IRX5 – Iroquois-class homeodomain protein IRX-5 in Homo sapiens

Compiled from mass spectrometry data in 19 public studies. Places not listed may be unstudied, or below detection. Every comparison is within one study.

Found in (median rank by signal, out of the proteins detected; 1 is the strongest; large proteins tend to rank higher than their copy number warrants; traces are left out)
• hCMEC/D3 cells [no. 1100 of 3200 (1 study)]
• OCI-AML3 cells [no. 2300 of 4300 (1 study)]
• iPSC-derived dopaminergic neurons [no. 4300 of 8800 (1 study)]
• mammary xenograft tumor (Homo sapiens with Mus musculus) [no. 4900 of 8100 (1 study)]
• T47D cells [no. 4500 of 6900 (1 study)]
• T-ALL cells [no. 4800 of 7500 (1 study)]
• MCF-7 cells [no. 4900 of 7400 (1 study)]

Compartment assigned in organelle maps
• nucleus [NCI-H1568 cells, NCI-H1975 cells, NCI-H727 cells]

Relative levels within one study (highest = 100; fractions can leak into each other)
• HCC1187 cells 100, LCC2 cells 76, HCC70 cells 60, HCC1569 cells 59, down to MCF7 cells 24
• HCC1419 cells 100, T47D cells 96, MCF7 cells 75, HCC1143 cells 48, down to MDA-MB-157 cells 29
• MDA-MB-453 cells 100, HCC2157 cells 55, SUM185PE cells 52, HCC1937 cells 44, down to MDA-MB-231 cells 22
• P12-ICHIKAWA cells 100, MOLT-3 cells 83, RPMI-8402 cells 80, PF-382 cells 71, down to MN-60 cells 10

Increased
• triciribine (6 h) vs DMSO (6 h), in human ALL-SIL T-cell acute lymphoblastic leukemia cells: 1.3× (n=4)
• MG132 (from 2 h after infection) vs no MG132, in vaccinia virus infection at 12 h, in human HFFF-TERT fibroblasts: 1.7× (n=3)
• long-term estrogen-deprived (LTED) cells in their own estrogen-free medium vs parental cells in normal medium, in human MCF7 breast cancer cells: 1.5× (n=3)

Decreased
• tamoxifen-resistant (TAMR) vs parental, both serum-starved and unstimulated, in human MCF7 breast cancer cells: 2.2× (n=3)

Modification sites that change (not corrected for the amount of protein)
• S185 phosphorylation (P78411): vvDD-IL2 vaccinia virus infection vs mock, in human PANC-1 pancreatic carcinoma cells: 1.4× lower (n=4)
• S185 phosphorylation (P78411): copanlisib plus subasumstat (24 h) vs vehicle control (24 h), in human pancreatic ductal adenocarcinoma cells: 1.6× lower (n=3)
• S246 phosphorylation (P78411): LB-100 (4 µM, 12 h) vs untreated, in human SW-480 colorectal adenocarcinoma cells: 2× lower (n=4)
• T237 phosphorylation (P78411): MRTX1257 (72 h) vs DMSO, in human NCI-H358 lung cancer cells: 1.5× higher (n=4)
• T270 phosphorylation (P78411): MRTX1257 (72 h) vs DMSO, in human NCI-H358 lung cancer cells: 1.4× higher (n=4)
• T270 phosphorylation (P78411): MRTX1257 (24 h) vs DMSO, in human MIA PaCa-2 pancreatic cancer cells: 1.3× higher (n=4)
• Y140 phosphorylation (P78411): 30 min anti-IgM stimulation vs unstimulated, both with DMSO solvent, in human BL-2 Burkitt lymphoma cells: 3.2× higher (n=2)